== Proteins of wild-type mouse cerebral cortex at 2 months of age (1 to 279 of 4189) ==

Cerebral cortex was taken from young wild-type mice that served as controls in a study of the 5xFAD Alzheimer's disease model. The tissue was homogenised in guanidinium buffer, and the soluble fraction left after a low-speed spin was digested and measured by label-free mass spectrometry.

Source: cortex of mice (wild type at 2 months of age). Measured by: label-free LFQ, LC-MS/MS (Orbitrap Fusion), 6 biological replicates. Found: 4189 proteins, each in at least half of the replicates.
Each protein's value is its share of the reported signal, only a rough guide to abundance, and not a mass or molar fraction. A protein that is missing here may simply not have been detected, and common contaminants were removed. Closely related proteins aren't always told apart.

  Tubb4b Tubulin beta-4B chain; 3.6%
  Tuba1b Tubulin alpha-1B chain; 3.5%
  Actg1 Actin, cytoplasmic 2; 3.1%
  Atp1a3 Sodium/potassium-transporting ATPase subunit alpha-3; 1.7%
  Gapdh Glyceraldehyde-3-phosphate dehydrogenase; 1.6%
  Ckb Creatine kinase B-type; 1.3%
  Atp5f1b ATP synthase F(1) complex catalytic subunit beta, mitochondrial; 1.3%
  Cltc Clathrin heavy chain 1; 1.2%
  Hbb-b1 Hemoglobin subunit beta-1; 1.2%
  Ywhaz 14-3-3 protein zeta/delta; 1.2%
  Dpysl2 Dihydropyrimidinase-related protein 2; 1.1%
  Sptan1 Spectrin alpha chain, non-erythrocytic 1; 1.1%
  Mbp Myelin basic protein; 0.96%
  Atp5f1a ATP synthase F(1) complex subunit alpha, mitochondrial; 0.94%
  Hspa8 Heat shock cognate 71 kDa protein; 0.91%
  Hba Hemoglobin subunit alpha; 0.87%
  Aldoa Fructose-bisphosphate aldolase A; 0.8%
  Pkm Pyruvate kinase PKM; 0.79%
  Eno1 Alpha-enolase; 0.73%
  Sptbn1 Spectrin beta chain, non-erythrocytic 1; 0.73%
  Stxbp1 Syntaxin-binding protein 1; 0.72%
  Mdh2 Malate dehydrogenase, mitochondrial; 0.71%
  Slc25a4 ADP/ATP translocase 1; 0.68%
  Tubb2a Tubulin beta-2A chain; 0.57%
  Dnm1 Dynamin-1; 0.56%
  Syn1 Synapsin-1; 0.56%
  Ppia Peptidyl-prolyl cis-trans isomerase A; 0.55%
  Tubb5 Tubulin beta-5 chain; 0.52%
  Camk2a Calcium/calmodulin-dependent protein kinase type II subunit alpha; 0.52%
  Aco2 Aconitate hydratase, mitochondrial; 0.51%
  Got2 Aspartate aminotransferase, mitochondrial; 0.5%
  Cnp 2',3'-cyclic-nucleotide 3'-phosphodiesterase; 0.49%
  Eno2 Gamma-enolase; 0.48%
  Camk2b Calcium/calmodulin-dependent protein kinase type II subunit beta; 0.46%
  Nsf Vesicle-fusing ATPase; 0.46%
  Hsp90ab1 Heat shock protein HSP 90-beta; 0.46%
  Calm1 Calmodulin; 0.46%
  Pgk1 Phosphoglycerate kinase 1; 0.45%
  Gnao1 Guanine nucleotide-binding protein G(o) subunit alpha; 0.44%
  Ywhae 14-3-3 protein epsilon; 0.43%
  Plp1 Myelin proteolipid protein; 0.41%
  Ywhag 14-3-3 protein gamma; 0.41%
  Crmp1 Dihydropyrimidinase-related protein 1; 0.4%
  Tubb3 Tubulin beta-3 chain; 0.4%
  Gdi1 Rab GDP dissociation inhibitor alpha; 0.4%
  Atp6v1a V-type proton ATPase catalytic subunit A; 0.4%
  Atp1b1 Sodium/potassium-transporting ATPase subunit beta-1; 0.4%
  Dync1h1 Cytoplasmic dynein 1 heavy chain 1; 0.4%
  Glul Glutamine synthetase; 0.38%
  Vdac1 Non-selective voltage-gated ion channel VDAC1; 0.37%
  Mdh1 Malate dehydrogenase, cytoplasmic; 0.37%
  Cfl1 Cofilin-1; 0.36%
  Atp1a1 Sodium/potassium-transporting ATPase subunit alpha-1; 0.35%
  Tpi1 Triosephosphate isomerase; 0.35%
  Got1 Aspartate aminotransferase, cytoplasmic; 0.34%
  Map2 Microtubule-associated protein 2; 0.34%
  Gpi Glucose-6-phosphate isomerase; 0.33%
  Hk1 Hexokinase-1; 0.33%
  Slc1a2 Excitatory amino acid transporter 2; 0.33%
  Syt1 Synaptotagmin-1; 0.32%
  Tuba4a Tubulin alpha-4A chain; 0.31%
  Gnb2 Guanine nucleotide-binding protein G(I)/G(S)/G(T) subunit beta-2; 0.3%
  Pebp1 Phosphatidylethanolamine-binding protein 1; 0.3%
  Tuba1a Tubulin alpha-1A chain; 0.29%
  Ldhb L-lactate dehydrogenase B chain; 0.29%
  Actc1 Actin, alpha cardiac muscle 1; 0.29%
  Ap2b1 AP-2 complex subunit beta; 0.29%
  Eef1a1 Elongation factor 1-alpha 1; 0.29%
  Hspd1 60 kDa heat shock protein, mitochondrial; 0.28%
  Uchl1 Ubiquitin carboxyl-terminal hydrolase isozyme L1; 0.28%
  Pgam1 Phosphoglycerate mutase 1; 0.28%
  Atp6v1b2 V-type proton ATPase subunit B, brain isoform; 0.27%
  Ppp3ca Protein phosphatase 3 catalytic subunit alpha; 0.27%
  Nefm Neurofilament medium polypeptide; 0.27%
  Ckmt1 Creatine kinase U-type, mitochondrial; 0.25%
  Ap2a1 AP-2 complex subunit alpha-1; 0.25%
  Alb Albumin; 0.24%
  Snap25 Synaptosomal-associated protein 25; 0.24%
  Map1a Microtubule-associated protein 1A; 0.24%
  Aldoc Fructose-bisphosphate aldolase C; 0.24%
  Thy1 Thy-1 membrane glycoprotein; 0.23%
  Sptbn2 Spectrin beta chain; 0.23%
  Idh3a Isocitrate dehydrogenase [NAD] subunit alpha, mitochondrial; 0.23%
  Glud1 Glutamate dehydrogenase 1, mitochondrial; 0.23%
  Tubb4a Tubulin beta-4A chain; 0.22%
  Cs Citrate synthase, mitochondrial; 0.22%
  Syn2 Synapsin-2; 0.22%
  Hsp90aa1 Heat shock protein HSP 90-alpha; 0.22%
  S4R249; 0.21%
  Actn1 F-actin cross-linking protein; 0.21%
  Ldha L-lactate dehydrogenase A chain; 0.2%
  Atp1a2 Sodium/potassium-transporting ATPase subunit alpha-2; 0.2%
  Nefl Neurofilament light polypeptide; 0.2%
  Vcp Transitional endoplasmic reticulum ATPase; 0.19%
  Ppp2r1a Serine/threonine-protein phosphatase 2A 65 kDa regulatory subunit A alpha isoform; 0.19%
  Slc25a3 Solute carrier family 25 member 3; 0.19%
  Snca Alpha-synuclein; 0.18%
  Atp6v0a1 V-type proton ATPase 116 kDa subunit a 1; 0.18%
  Rps27a Ubiquitin-ribosomal protein eS31 fusion protein; 0.18%
  Ncam1 Neural cell adhesion molecule 1; 0.18%
  Map1b Microtubule-associated protein 1B; 0.18%
  Uqcrc2 Cytochrome b-c1 complex subunit 2, mitochondrial; 0.17%
  Cntn1 Contactin-1; 0.17%
  Atp2b2 Plasma membrane calcium-transporting ATPase 2; 0.17%
  Uba1 Ubiquitin-like modifier-activating enzyme 1; 0.17%
  Basp1 Brain acid soluble protein 1; 0.17%
  Vdac2 Non-selective voltage-gated ion channel VDAC2; 0.17%
  Gnb1 Guanine nucleotide-binding protein G(I)/G(S)/G(T) subunit beta-1; 0.17%
  H2bc18 Histone H2B type 2-B; 0.17%
  Ina Alpha-internexin; 0.17%
  Ndufs1 NADH-ubiquinone oxidoreductase 75 kDa subunit, mitochondrial; 0.16%
  Map6 Microtubule-associated protein 6; 0.16%
  H4c1 Histone H4; 0.16%
  Septin7 Septin-7; 0.16%
  Septin5 Septin-5; 0.15%
  Stx1b Syntaxin-1B; 0.15%
  Rab3a Ras-related protein Rab-3A; 0.15%
  Atp5pd ATP synthase peripheral stalk subunit d, mitochondrial; 0.15%
  Pdhb Pyruvate dehydrogenase E1 component subunit beta, mitochondrial; 0.15%
  Prdx6 Peroxiredoxin-6; 0.15%
  Pygb Glycogen phosphorylase, brain form; 0.15%
  Prdx5 Peroxiredoxin-5, mitochondrial; 0.15%
  Cox5a Cytochrome c oxidase subunit 5A, mitochondrial; 0.15%
  Ap2a2 AP-2 complex subunit alpha-2; 0.15%
  Uqcrc1 Cytochrome b-c1 complex subunit 1, mitochondrial; 0.15%
  Vsnl1 Visinin-like protein 1; 0.15%
  Mtco2 Cytochrome c oxidase subunit 2; 0.15%
  Slc25a12 Electrogenic aspartate/glutamate antiporter SLC25A12, mitochondrial; 0.14%
  Cox4i1 Cytochrome c oxidase subunit 4 isoform 1, mitochondrial; 0.14%
  Ywhah 14-3-3 protein eta; 0.14%
  Atp2b1 Plasma membrane calcium-transporting ATPase 1; 0.14%
  Nme2 Nucleoside diphosphate kinase B; 0.14%
  Pfkm ATP-dependent 6-phosphofructokinase, muscle type; 0.13%
  Syp Synaptophysin; 0.13%
  Ywhaq 14-3-3 protein theta; 0.13%
  Snap91 Clathrin coat assembly protein AP180; 0.13%
  Pacsin1 Protein kinase C and casein kinase substrate in neurons protein 1; 0.13%
  Dpysl3 Dihydropyrimidinase-related protein 3; 0.13%
  Slc25a5 ADP/ATP translocase 2; 0.13%
  Hnrnpa2b1 Heterogeneous nuclear ribonucleoproteins A2/B1; 0.13%
  Atp2a2 Sarcoplasmic/endoplasmic reticulum calcium ATPase 2; 0.13%
  Sh3gl2 Endophilin-A1; 0.13%
  Napb Beta-soluble NSF attachment protein; 0.13%
  Atp6v0d1 V-type proton ATPase subunit d 1; 0.13%
  Gls Glutaminase kidney isoform, mitochondrial; 0.13%
  Pdha1 Pyruvate dehydrogenase E1 component subunit alpha, somatic form, mitochondrial; 0.12%
  Eef2 Elongation factor 2; 0.12%
  Tnr Tenascin-R; 0.12%
  Myh10 Myosin-10; 0.12%
  Ywhab 14-3-3 protein beta/alpha; 0.12%
  Ogdh 2-oxoglutarate dehydrogenase complex component E1; 0.12%
  Gdi2 Rab GDP dissociation inhibitor beta; 0.12%
  Atp5pb ATP synthase peripheral stalk subunit b, mitochondrial; 0.12%
  Myo5a Unconventional myosin-Va; 0.12%
  Plec Plectin; 0.11%
  Eef1a2 Elongation factor 1-alpha 2; 0.11%
  Gda Guanine deaminase; 0.11%
  Ncdn Neurochondrin; 0.11%
  Add1 Alpha-adducin; 0.11%
  Slc12a5 Solute carrier family 12 member 5; 0.11%
  Fscn1 Fascin; 0.11%
  Prdx1 Peroxiredoxin-1; 0.11%
  Mapt Microtubule-associated protein tau; 0.11%
  Dld Dihydrolipoyl dehydrogenase, mitochondrial; 0.11%
  Cand1 Cullin-associated NEDD8-dissociated protein 1; 0.11%
  Arf3 ADP-ribosylation factor 3; 0.11%
  Dlat Dihydrolipoyllysine-residue acetyltransferase component of pyruvate dehydrogenase complex, mitochondrial; 0.11%
  Tppp Tubulin polymerization-promoting protein; 0.11%
  Tkt Transketolase; 0.11%
  Dmxl2 DmX-like protein 2; 0.11%
  Idh3b Isocitrate dehydrogenase [NAD] subunit, mitochondrial; 0.11%
  Prdx2 Peroxiredoxin-2; 0.11%
  Acat1 Acetyl-CoA acetyltransferase, mitochondrial; 0.11%
  Vamp2 Vesicle-associated membrane protein 2; 0.1%
  Immt MICOS complex subunit Mic60; 0.1%
  Hspa4 Heat shock 70 kDa protein 4; 0.1%
  Sod1 Superoxide dismutase [Cu-Zn]; 0.1%
  Gstm1 Glutathione S-transferase Mu 1; 0.1%
  Ap2m1 AP-2 complex subunit mu; 0.1%
  Pfkp ATP-dependent 6-phosphofructokinase, platelet type; 0.1%
  Sdha Succinate dehydrogenase [ubiquinone] flavoprotein subunit, mitochondrial; 0.1%
  Atp5f1c ATP synthase F(1) complex subunit gamma, mitochondrial; 0.1%
  Sncb Beta-synuclein; 0.1%
  Gpd2 Glycerol-3-phosphate dehydrogenase, mitochondrial; 0.1%
  Syngap1 Ras/Rap GTPase-activating protein SynGAP; 0.1%
  Plcb1 1-phosphatidylinositol 4,5-bisphosphate phosphodiesterase beta-1; 0.1%
  Mapk1 Mitogen-activated protein kinase 1; 0.098%
  Gpm6a Neuronal membrane glycoprotein M6-a; 0.098%
  Hspa12a Heat shock 70 kDa protein 12A; 0.098%
  Dnm1l Dynamin-1-like protein; 0.097%
  Ndrg2 Protein NDRG2; 0.097%
  Gstp1/Gstp2 Glutathione S-transferase P 1; 0.097%
  Synj1 Synaptojanin-1; 0.096%
  Rap1gds1 Rap1 GTPase-GDP dissociation stimulator 1; 0.095%
  Arhgdia Rho GDP-dissociation inhibitor 1; 0.092%
  Tmsb4x Thymosin beta-4; 0.092%
  Stx1a Syntaxin-1A; 0.092%
  Cycs Cytochrome c, somatic; 0.091%
  Cadps Calcium-dependent secretion activator 1; 0.091%
  Atp6v1h V-type proton ATPase subunit H; 0.09%
  Epb41l3 Band 4.1-like protein 3; 0.09%
  Amph Amphiphysin; 0.09%
  Oxct1 Succinyl-CoA:3-ketoacid coenzyme A transferase 1, mitochondrial; 0.088%
  Pdia3 Protein disulfide-isomerase A3; 0.087%
  Slc1a3 Excitatory amino acid transporter 1; 0.086%
  Fasn Fatty acid synthase; 0.086%
  Wdr1 WD repeat-containing protein 1; 0.086%
  Dpysl5 Dihydropyrimidinase-related protein 5; 0.084%
  Atp6v1e1 V-type proton ATPase subunit E 1; 0.084%
  Fh Fumarate hydratase, mitochondrial; 0.084%
  Hspa5 Endoplasmic reticulum chaperone BiP; 0.083%
  Cap1 Adenylyl cyclase-associated protein 1; 0.083%
  Hnrnpk Heterogeneous nuclear ribonucleoprotein K; 0.082%
  Nptn Neuroplastin; 0.082%
  Atp5po ATP synthase peripheral stalk subunit OSCP, mitochondrial; 0.081%
  Ndufv1 NADH dehydrogenase [ubiquinone] flavoprotein 1, mitochondrial; 0.081%
  Ca2 Carbonic anhydrase 2; 0.081%
  Hspa9 Stress-70 protein, mitochondrial; 0.08%
  Rtn1 Reticulon-1; 0.08%
  Bsn Protein bassoon; 0.08%
  Hnrnpa3 Heterogeneous nuclear ribonucleoprotein A3; 0.08%
  Actr3 Actin-related protein 3; 0.079%
  Hist1h2af/H2ac12/H2aj/… Histone H2A type 1-F; 0.079%
  H1-3 Histone H1.3; 0.079%
  Sod2 Superoxide dismutase [Mn], mitochondrial; 0.078%
  Cyfip2 Cytoplasmic FMR1-interacting protein 2; 0.078%
  Park7 Parkinson disease protein 7 homolog; 0.078%
  Acot7 Cytosolic acyl coenzyme A thioester hydrolase; 0.078%
  Dlg4 Disks large homolog 4; 0.078%
  Npepps Puromycin-sensitive aminopeptidase; 0.078%
  Sucla2 Succinate--CoA ligase [ADP-forming] subunit beta, mitochondrial; 0.077%
  Vdac3 Non-selective voltage-gated ion channel VDAC3; 0.077%
  Prkcg Protein kinase C gamma type; 0.076%
  Stip1 Stress-induced-phosphoprotein 1; 0.076%
  Ppp1cb Serine/threonine-protein phosphatase PP1-beta catalytic subunit; 0.076%
  Rac1/Rac2 Ras-related C3 botulinum toxin substrate 1; 0.074%
  Slc3a2 Amino acid transporter heavy chain SLC3A2; 0.074%
  Septin3 Neuronal-specific septin-3; 0.074%
  Capza2 F-actin-capping protein subunit alpha-2; 0.074%
  Ppp2ca Serine/threonine-protein phosphatase 2A catalytic subunit alpha isoform; 0.074%
  Atp6v1c1 V-type proton ATPase subunit C 1; 0.072%
  Atp6v1g2 V-type proton ATPase subunit G 2; 0.072%
  Tufm Elongation factor Tu, mitochondrial; 0.072%
  Tpm3 Tropomyosin 3, gamma; 0.072%
  Ndufa9 NADH dehydrogenase [ubiquinone] 1 alpha subcomplex subunit 9, mitochondrial; 0.07%
  Rab6a Ras-related protein Rab-6A; 0.07%
  Cox6b1 Cytochrome c oxidase subunit 6B1; 0.07%
  Tagln3 Transgelin-3; 0.07%
  Camkv CaM kinase-like vesicle-associated protein; 0.068%
  Hsp90b1 Endoplasmin; 0.068%
  Actr2 Actin-related protein 2; 0.068%
  Capzb F-actin-capping protein subunit beta; 0.067%
  Add2 Beta-adducin; 0.067%
  Ahcyl1 S-adenosylhomocysteine hydrolase-like protein 1; 0.067%
  Gfap Glial fibrillary acidic protein; 0.067%
  Idh3g Isocitrate dehydrogenase [NAD] subunit gamma 1, mitochondrial; 0.067%
  Abat 4-aminobutyrate aminotransferase, mitochondrial; 0.066%
  Otub1 Ubiquitin thioesterase OTUB1; 0.066%
  Slc25a22 Mitochondrial glutamate carrier 1; 0.066%
  Rtn3 Reticulon-3; 0.066%
  Coro1a Coronin-1A; 0.066%
  Sirt2 NAD-dependent protein deacetylase sirtuin-2; 0.066%
  Septin11 Septin-11; 0.066%
  Uqcrb Cytochrome b-c1 complex subunit 7; 0.065%
  Nckap1 Nck-associated protein 1; 0.065%
  Mif Macrophage migration inhibitory factor; 0.064%
  Hsph1 Heat shock protein 105 kDa; 0.063%
  Rtn4 Reticulon-4; 0.063%
  Aldh5a1 Succinate-semialdehyde dehydrogenase, mitochondrial; 0.063%
  Ppp3r1 Calcineurin subunit B type 1; 0.062%
  Stmn1 Stathmin; 0.061%
  Usp5 Ubiquitin carboxyl-terminal hydrolase 5; 0.061%
  Pc Pyruvate carboxylase, mitochondrial; 0.06%
  Vps35 Vacuolar protein sorting-associated protein 35; 0.06%
  Dpysl4 Dihydropyrimidinase-related protein 4; 0.06%
  Arpc1a Actin-related protein 2/3 complex subunit 1A; 0.059%
  Nfasc Neurofascin; 0.059%
  Dynll1 Dynein light chain 1, cytoplasmic; 0.059%
  Prkcb Protein kinase C beta type; 0.059%

Cytoskeletal proteins such as tubulins and actin lead the list, followed by glycolytic enzymes, mitochondrial ATP synthase and neuronal proteins such as the alpha-3 sodium pump, synapsin-1 and CaMKII. Myelin basic protein, proteolipid protein and CNPase reflect the white matter in the sample. The hemoglobin chains come from blood within the tissue.